RALBP1 Rho-GAP domain-containing protein in Gallus gallus

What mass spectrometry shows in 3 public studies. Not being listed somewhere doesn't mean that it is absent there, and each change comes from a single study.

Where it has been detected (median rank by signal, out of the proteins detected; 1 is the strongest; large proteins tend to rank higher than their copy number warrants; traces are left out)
bursa of Fabricius (Gallus gallus with Reticuloendotheliosis virus): rank 1700 of 5600 (1 study)
DT40 cells: rank 3600 of 6100 (1 study)

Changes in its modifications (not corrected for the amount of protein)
S644 phosphorylation (A0A1D5PFI9): 4 h incubation at 37.8 °C vs diapause — chicken embryos (blastoderm) — 1.4× higher (n=3)